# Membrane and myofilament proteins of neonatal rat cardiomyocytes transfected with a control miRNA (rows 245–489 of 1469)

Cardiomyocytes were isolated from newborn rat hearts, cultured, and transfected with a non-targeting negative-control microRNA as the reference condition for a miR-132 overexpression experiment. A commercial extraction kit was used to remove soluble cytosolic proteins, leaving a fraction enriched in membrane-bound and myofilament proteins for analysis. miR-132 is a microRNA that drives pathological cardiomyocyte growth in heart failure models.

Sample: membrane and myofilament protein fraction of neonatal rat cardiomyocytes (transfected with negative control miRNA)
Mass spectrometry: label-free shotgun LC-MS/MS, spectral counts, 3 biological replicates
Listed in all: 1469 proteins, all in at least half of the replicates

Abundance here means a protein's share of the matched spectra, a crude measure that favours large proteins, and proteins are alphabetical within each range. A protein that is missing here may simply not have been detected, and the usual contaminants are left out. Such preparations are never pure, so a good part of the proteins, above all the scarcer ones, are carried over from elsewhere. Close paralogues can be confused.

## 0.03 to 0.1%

| gene | protein name | known location |
| --- | --- | --- |
| A0ABK0LH17 | Pyruvate kinase |  |
| Acads | Short-chain specific acyl-CoA dehydrogenase, mitochondrial | mitochondrion |
| Acadvl | Very long-chain specific acyl-CoA dehydrogenase, mitochondrial | mitochondrion |
| Acot2 | Acyl-coenzyme A thioesterase 2, mitochondrial | mitochondrion |
| Actr1a | Alpha-centractin | cytoplasm and cytoskeleton |
| Aifm1 | Apoptosis-inducing factor 1, mitochondrial | mitochondrion and cytoplasm |
| Ak2 | Adenylate kinase 2, mitochondrial | mitochondrion |
| Ak3 | GTP:AMP phosphotransferase AK3, mitochondrial | mitochondrion |
| Akr1a1 | Aldo-keto reductase family 1 member A1 | cytoplasm and cytosol |
| Aldh3a2 | Aldehyde dehydrogenase family 3 member A2 | microsome membrane and endoplasmic reticulum |
| Anxa1 | Annexin A1 | nucleus and cytoplasm |
| Anxa11 | Annexin |  |
| Anxa5 | Annexin A5 |  |
| Ap2b1 | AP-2 complex subunit beta | cell membrane and membrane |
| Ap2m1 | AP-2 complex subunit mu | cell membrane and membrane |
| Apoe | Apolipoprotein E | secreted and extracellular space |
| Atp1b1 | Sodium/potassium-transporting ATPase subunit beta-1 | cell membrane and apical cell membrane |
| Atp2b1 | Plasma membrane calcium-transporting ATPase 1 | cell membrane and basolateral cell membrane |
| Atp5po | ATP synthase peripheral stalk subunit OSCP, mitochondrial | mitochondrion |
| Atp6v0a1 | V-type proton ATPase 116 kDa subunit a 1 | cytoplasmic vesicle and clathrin-coated vesicle membrane |
| Atp6v1b2 | V-type proton ATPase subunit B, brain isoform | apical cell membrane and melanosome |
| Bcat2 | Branched-chain-amino-acid aminotransferase, mitochondrial | mitochondrion |
| Bckdha | 2-oxoisovalerate dehydrogenase subunit alpha, mitochondrial | mitochondrion |
| Bdh1 | D-beta-hydroxybutyrate dehydrogenase, mitochondrial | mitochondrion |
| Bsg | Basigin | cell membrane and photoreceptor inner segment |
| C1qbp | Complement component 1 Q subcomponent-binding protein, mitochondrial | mitochondrion and nucleus |
| Capzb | F-actin-capping protein subunit beta | cytoplasm and cytoskeleton |
| Casq2 | Calsequestrin-2 | sarcoplasmic reticulum lumen |
| Ccdc47 | PAT complex subunit CCDC47 | endoplasmic reticulum and rough endoplasmic reticulum membrane |
| Cct2 | T-complex protein 1 subunit beta | cytoplasm |
| Cct3 | T-complex protein 1 subunit gamma | cytoplasm |
| Cct6a | T-complex protein 1 subunit zeta |  |
| Cct7 | T-complex protein 1 subunit eta |  |
| Cdh2 | Cadherin-2 | cell membrane and sarcolemma |
| Cfl1 | Cofilin-1 | nucleus and cytoplasm |
| Clic4 | Chloride intracellular channel protein 4 | cytoplasm and cytoskeleton |
| Clint1 | Clathrin interactor 1 |  |
| Cnn3 | Calponin-3 |  |
| Cnpy2 | Canopy FGF signaling regulator 2 |  |
| Col4a1 | Collagen type IV alpha 1 chain |  |
| Col5a1 | Collagen alpha-1(V) chain | secreted and extracellular space |
| Col6a1 | Collagen alpha-1(VI) chain |  |
| Coq9 | Ubiquinone biosynthesis protein COQ9, mitochondrial | mitochondrion |
| Cox5a | Cytochrome c oxidase subunit 5A, mitochondrial | mitochondrion |
| Cox5b | Cytochrome c oxidase subunit 5B, mitochondrial | mitochondrion |
| Cpd | Carboxypeptidase D | cell membrane and nucleus |
| Cpt2 | Carnitine O-palmitoyltransferase 2, mitochondrial | mitochondrion |
| Crtap | Cartilage associated protein |  |
| Ctsa | Carboxypeptidase |  |
| Ctsl | Procathepsin L | lysosome and apical cell membrane |
| Cttn | Src substrate cortactin | cytoplasm and cytoskeleton |
| Cycs | Cytochrome c, somatic | mitochondrion |
| Dctn1 | Dynactin subunit 1 | cytoplasm and cytoskeleton |
| Dctn2 | Dynactin subunit 2 | cytoplasm and cytoskeleton |
| Ddost | Dolichyl-diphosphooligosaccharide--protein glycosyltransferase 48 kDa subunit | endoplasmic reticulum |
| Ddx1 | ATP-dependent RNA helicase DDX1 | nucleus and cytoplasm |
| Ddx3x | RNA helicase |  |
| Decr1 | 2,4-dienoyl-CoA reductase [(3E)-enoyl-CoA-producing], mitochondrial | mitochondrion |
| Dhx9 | ATP-dependent RNA helicase A |  |
| Dkc1 | H/ACA ribonucleoprotein complex subunit DKC1 | nucleus and nucleolus |
| Dlst | Dihydrolipoyllysine-residue succinyltransferase component of 2-oxoglutarate dehydrogenase complex, mitochondrial | mitochondrion and nucleus |
| Dpp7 | Dipeptidyl peptidase 2 | lysosome and cytoplasmic vesicle |
| Ech1 | Delta(3,5)-Delta(2,4)-dienoyl-CoA isomerase, mitochondrial | mitochondrion and peroxisome |
| Eci2 | Enoyl-CoA delta isomerase 2 | peroxisome and mitochondrion |
| Eef1g | Elongation factor 1-gamma |  |
| Enpep | Glutamyl aminopeptidase | cell membrane |
| Enpp1 | Ectonucleotide pyrophosphatase/phosphodiesterase family member 1 | cell membrane and basolateral cell membrane |
| Epb41l2 | Erythrocyte membrane protein band 4.1-like 2 |  |
| Eprs1 | Bifunctional glutamate/proline--tRNA ligase |  |
| Erap1 | Endoplasmic reticulum aminopeptidase 1 | endoplasmic reticulum |
| Ero1a | ERO1-like protein alpha | endoplasmic reticulum and Golgi |
| Esyt2 | Extended synaptotagmin 2 |  |
| Fam162a | Protein FAM162A | mitochondrion |
| Fbl | rRNA 2'-O-methyltransferase fibrillarin | nucleus and nucleolus |
| Fh | Fumarate hydratase, mitochondrial | mitochondrion and cytoplasm |
| Fkbp10 | peptidylprolyl isomerase |  |
| Fkbp9 | Peptidyl-prolyl cis-trans isomerase FKBP9 | endoplasmic reticulum |
| Flot2 | Flotillin-2 | membrane and endosome |
| Fubp1 | Far upstream element-binding protein 1 | nucleus |
| Fuca1 | Tissue alpha-L-fucosidase | lysosome |
| Gaa | Lysosomal alpha-glucosidase | lysosome |
| Gdi2 | Rab GDP dissociation inhibitor beta | cytoplasm and membrane |
| Gfm1 | Elongation factor G, mitochondrial | mitochondrion |
| Gnai3 | Guanine nucleotide-binding protein G(i) subunit alpha-3 | cytoplasm and cell membrane |
| Gnao1 | Guanine nucleotide-binding protein G(o) subunit alpha | cell membrane and membrane |
| Gns | N-acetylglucosamine-6-sulfatase |  |
| Grn | Progranulin | secreted and lysosome |
| Grpel1 | GrpE protein homolog 1, mitochondrial | mitochondrion |
| H1-4 | Histone H1.4 | nucleus and chromosome |
| Hmgcl | Hydroxymethylglutaryl-CoA lyase, mitochondrial | mitochondrion and peroxisome |
| Hnrnpab | Heterogeneous nuclear ribonucleoprotein A/B |  |
| Hnrnpd | Heterogeneous nuclear ribonucleoprotein D0 | nucleus and cytoplasm |
| Hnrnph2 | Heterogeneous nuclear ribonucleoprotein H2 | nucleus and nucleoplasm |
| Hnrnpr | Heterogeneous nuclear ribonucleoprotein Q |  |
| Hnrnpul1 | Heterogeneous nuclear ribonucleoprotein U-like 1 |  |
| Hnrnpul2 | Heterogeneous nuclear ribonucleoprotein U-like protein 2 |  |
| Hsd17b4 | Peroxisomal multifunctional enzyme type 2 | peroxisome |
| Hsp90aa1 | Heat shock protein HSP 90-alpha | nucleus and cytoplasm |
| Hspb1 | Heat shock protein beta-1 | cytoplasm and nucleus |
| Idh3g | Isocitrate dehydrogenase [NAD] subunit gamma 1, mitochondrial | mitochondrion |
| Immt | MICOS complex subunit Mic60 | mitochondrion |
| Iqgap1 | IQ motif containing GTPase activating protein 1 |  |
| Itga5 | Integrin subunit alpha 5 |  |
| Itgb5 | Integrin beta |  |
| Ivd | Isovaleryl-CoA dehydrogenase, mitochondrial | mitochondrion |
| Lamb1 | Laminin subunit beta-1 |  |
| Lamb2 | Laminin subunit beta-2 | secreted and extracellular space |
| Lamtor1 | Ragulator complex protein LAMTOR1 | lysosome and late endosome membrane |
| Lap3 | Cytosol aminopeptidase | cytoplasm |
| Lasp1 | LIM and SH3 domain protein 1 | cytoplasm and cell cortex |
| Ldb3 | LIM domain binding 3 |  |
| Ldha | L-lactate dehydrogenase A chain | cytoplasm |
| Lgals3bp | Galectin-3-binding protein | secreted and extracellular space |
| Lman2 | Lman2 protein |  |
| Lpp | Lipoma-preferred partner homolog | nucleus and cytoplasm |
| Lrrc59 | Leucine-rich repeat-containing protein 59 | microsome membrane and endoplasmic reticulum |
| Map1b | Microtubule-associated protein 1B | cytoplasm and cytoskeleton |
| Map4 | Microtubule-associated protein 4 | cytoplasm and cytoskeleton |
| Marcks | Myristoylated alanine-rich C-kinase substrate | cell membrane and cytoplasm |
| Me2 | Malic enzyme |  |
| Mesd | LRP chaperone MESD | endoplasmic reticulum |
| Mlec | Malectin | endoplasmic reticulum |
| Mt-co2 | Cytochrome c oxidase subunit 2 | mitochondrion |
| Mvp | Major vault protein | cytoplasm and nucleus |
| Mybbp1a | Myb-binding protein 1A | nucleus and nucleolus |
| Myl6 | Myosin light polypeptide 6 |  |
| Myo1c | Unconventional myosin-Ic | cytoplasm and nucleus |
| Naga | Alpha-N-acetylgalactosaminidase | lysosome |
| Napa | Alpha-soluble NSF attachment protein | cell membrane |
| Ndufa10 | NADH dehydrogenase [ubiquinone] 1 alpha subcomplex subunit 10, mitochondrial | mitochondrion |
| Ndufa11 | NADH dehydrogenase [ubiquinone] 1 alpha subcomplex subunit 11 | mitochondrion |
| Ndufa9 | NADH dehydrogenase [ubiquinone] 1 alpha subcomplex subunit 9, mitochondrial | mitochondrion |
| Ndufs2 | NADH dehydrogenase [ubiquinone] iron-sulfur protein 2, mitochondrial | mitochondrion |
| Ndufv1 | NADH dehydrogenase [ubiquinone] flavoprotein 1, mitochondrial |  |
| Ndufv2 | NADH dehydrogenase [ubiquinone] flavoprotein 2, mitochondrial | mitochondrion |
| Nenf | Neudesin | secreted and extracellular space |
| Nes | Nestin |  |
| Nexn | Nexilin | cytoplasm and cytoskeleton |
| Nme2 | Nucleoside diphosphate kinase B | cytoplasm and cell projection |
| Nomo1 | Nodal modulator 1 |  |
| Nono | Non-POU domain-containing octamer-binding protein | nucleus and nucleolus |
| Nop58 | Nucleolar protein 58 | nucleus and nucleolus |
| Nup155 | Nuclear pore complex protein Nup155 | nucleus and nuclear pore complex |
| Nup93 | Nuclear pore complex protein Nup93 | nucleus and nuclear pore complex |
| Ociad1 | OCIA domain-containing protein 1 | endosome |
| P56571 | ES1 protein homolog, mitochondrial | mitochondrion |
| Pakap | Paralemmin A kinase anchor protein |  |
| Pccb | Propionyl-CoA carboxylase beta chain, mitochondrial | mitochondrion |
| Pcyox1 | Prenylcysteine oxidase 1 | lysosome |
| Pdpr | Pyruvate dehydrogenase phosphatase regulatory subunit, mitochondrial |  |
| Pgam1 | Phosphoglycerate mutase 1 |  |
| Phb1 | Prohibitin 1 | mitochondrion and nucleus |
| Phgdh | D-3-phosphoglycerate dehydrogenase |  |
| Plod3 | Multifunctional procollagen lysine hydroxylase and glycosyltransferase LH3 | rough endoplasmic reticulum and endoplasmic reticulum |
| Plxnb2 | Plexin-B2 |  |
| Pmpcb | Mitochondrial-processing peptidase subunit beta | mitochondrion |
| Prdx3 | Thioredoxin-dependent peroxide reductase, mitochondrial | mitochondrion and cytoplasm |
| Prdx5 | Peroxiredoxin-5, mitochondrial | mitochondrion and cytoplasm |
| Prpf8 | Pre-mRNA-processing-splicing factor 8 |  |
| Psap | Prosaposin | lysosome and secreted |
| Psmc1 | 26S proteasome regulatory subunit 4 | cytoplasm and nucleus |
| Psmc3 | 26S proteasome regulatory subunit 6A | cytoplasm and nucleus |
| Psmc5 | 26S proteasome regulatory subunit 8 | cytoplasm and nucleus |
| Psmc6 | 26S proteasome regulatory subunit 10B |  |
| Psmd2 | 26S proteasome non-ATPase regulatory subunit 2 |  |
| Ptbp1 | Polypyrimidine tract-binding protein 1 | nucleus |
| Ptk7 | Inactive tyrosine-protein kinase 7 |  |
| Rab1A | Ras-related protein Rab-1A | Golgi and endoplasmic reticulum |
| Rab5b | small monomeric GTPase |  |
| Rab5c | small monomeric GTPase |  |
| Rab6a | Ras-related protein Rab-6A | Golgi and cytoplasmic vesicle |
| Rala | Ras-related protein Ral-A | cell membrane and cleavage furrow |
| Ran | GTP-binding nuclear protein Ran | nucleus and cytoplasm |
| Rbm14 | RNA-binding protein 14 |  |
| Rbmxl1 | RNA binding motif protein, X-linked-like-1 | nucleus |
| Rhoa | Transforming protein RhoA | cell membrane and cytoplasm |
| Rpl10 | Large ribosomal subunit protein uL16 | cytoplasm |
| Rpl10a | Large ribosomal subunit protein uL1 | cytoplasm |
| Rpl13 | Large ribosomal subunit protein eL13 | cytoplasm |
| Rpl23a | Large ribosomal subunit protein uL23 | cytoplasm and nucleus |
| Rpl3 | Large ribosomal subunit protein uL3 | nucleus and nucleolus |
| Rpl5 | Large ribosomal subunit protein uL18 | cytoplasm and nucleus |
| Rpl7 | Large ribosomal subunit protein uL30 | cytoplasm |
| Rpl7a | Large ribosomal subunit protein eL8 | cytoplasm |
| Rpl8 | Large ribosomal subunit protein uL2 | cytoplasm |
| Rplp2 | Large ribosomal subunit protein P2 |  |
| Rps12l4 | 40S ribosomal protein S12 |  |
| Rps14 | Small ribosomal subunit protein uS11 | cytoplasm and nucleus |
| Rps16 | Small ribosomal subunit protein uS9 | cytoplasm and nucleus |
| Rps19 | Small ribosomal subunit protein eS19 | cytoplasm and nucleus |
| Rps3 | Small ribosomal subunit protein uS3 | cytoplasm and nucleus |
| Rps3a | Small ribosomal subunit protein eS1 | cytoplasm and nucleus |
| Rps4x | Small ribosomal subunit protein eS4 | cytoplasm and nucleus |
| Rps8 | Small ribosomal subunit protein eS8 | cytoplasm and membrane |
| Rpsa | Small ribosomal subunit protein uS2 | cell membrane and cytoplasm |
| S100a10 | Protein S100-A10 |  |
| Sacm1l | Phosphatidylinositol-3-phosphatase SAC1 | endoplasmic reticulum and Golgi |
| Safb | Scaffold attachment factor B1 | nucleus |
| Scarb2 | Lysosome membrane protein 2 | lysosome |
| Scfd1 | Sec1 family domain-containing protein 1 | cytoplasm and endoplasmic reticulum |
| Sdhb | Succinate dehydrogenase [ubiquinone] iron-sulfur subunit, mitochondrial | mitochondrion |
| Sec22b | Vesicle-trafficking protein SEC22b | endoplasmic reticulum and Golgi |
| Sec23a | Protein transport protein SEC23 |  |
| Septin11 | Septin-11 | cytoplasm and cytoskeleton |
| Septin2 | Septin-2 | cytoplasm and cytoskeleton |
| Sf3a1 | Splicing factor 3A subunit 1 |  |
| Sf3b2 | Splicing factor 3b, subunit 2 (Predicted), isoform CRA_a |  |
| Shmt2 | Serine hydroxymethyltransferase |  |
| Slc16a1 | Monocarboxylate transporter 1 | cell membrane and basolateral cell membrane |
| Slc25a13 | Electrogenic aspartate/glutamate antiporter SLC25A13, mitochondrial | mitochondrion |
| Slc25a3 | Solute carrier family 25 member 3 | mitochondrion |
| Slc25a5 | ADP/ATP translocase 2 | mitochondrion and membrane |
| Slc7a5 | Large neutral amino acids transporter small subunit 1 | apical cell membrane and cell membrane |
| Snap23 | Synaptosomal-associated protein 23 | cell membrane and synapse |
| Snd1 | Staphylococcal nuclease domain-containing protein 1 | cytoplasm and nucleus |
| Snrnp200 | U5 small nuclear ribonucleoprotein 200 kDa helicase | nucleus |
| Snrnp70 | U1 small nuclear ribonucleoprotein 70 kDa |  |
| Snrpd2 | snRNP core protein D2 |  |
| Snrpd3 | Small nuclear ribonucleoprotein Sm D3 |  |
| Snx2 | Sorting nexin-2 |  |
| Sod1 | Superoxide dismutase [Cu-Zn] | cytoplasm and nucleus |
| Sod2 | Superoxide dismutase [Mn], mitochondrial | mitochondrion |
| Sorbs2 | Sorbin and SH3 domain-containing protein 2 | cytoplasm and perinuclear region |
| Sparc | SPARC | secreted and extracellular space |
| Srrm2 | Serine/arginine repetitive matrix 2 |  |
| Srsf1 | Serine/arginine-rich splicing factor 1 |  |
| Stom | Stomatin |  |
| Sucla2 | Succinate--CoA ligase |  |
| Tardbp | TAR DNA-binding protein 43 |  |
| Tcp1 | T-complex protein 1 subunit alpha | cytoplasm and cytosol |
| Thbs1 | Thrombospondin-1 |  |
| Thrap3 | Thyroid hormone receptor-associated protein 3 | nucleus and nucleoplasm |
| Timm10 | Mitochondrial import inner membrane translocase subunit Tim10 | mitochondrion |
| Timm44 | Mitochondrial import inner membrane translocase subunit TIM44 | mitochondrion |
| Tmed9 | Transmembrane emp24 domain-containing protein 9 | endoplasmic reticulum and Golgi |
| Tmpo | Lamina-associated polypeptide 2, isoform beta | nucleus and chromosome |
| Tnni1 | Troponin I, slow skeletal muscle |  |
| Tpm3 | Tropomyosin alpha-3 chain | cytoplasm and cytoskeleton |
| Txndc12 | Thioredoxin domain-containing protein 12 | endoplasmic reticulum |
| Uba1 | Ubiquitin-like modifier-activating enzyme 1 | cytoplasm and mitochondrion |
| Uba52 | Ubiquitin-ribosomal protein eL40 fusion protein | cytoplasm and nucleus |
| Vamp3 | Vesicle-associated membrane protein 3 | early endosome membrane and recycling endosome membrane |
| Vapb | Vesicle-associated membrane protein-associated protein B | endoplasmic reticulum |
| Vars1 | Valine--tRNA ligase |  |
| Ywhae | 14-3-3 protein epsilon | nucleus and cytoplasm |